Title: P0700D12.111, Os08g0517500 protein, Oryza sativa

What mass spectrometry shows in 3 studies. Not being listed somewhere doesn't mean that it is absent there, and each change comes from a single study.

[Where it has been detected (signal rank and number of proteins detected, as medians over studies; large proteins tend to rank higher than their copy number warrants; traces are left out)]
- seed [no. 2400 of 6000 (1 study)]
- seedling [no. 2400 of 4200 (1 study)]
- leaf [no. 3500 of 7700 (2 studies, 1700 to 5200)]

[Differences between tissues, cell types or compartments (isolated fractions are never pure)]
- seed vs leaf, in Oryza sativa: 1.6-fold lower (n=3)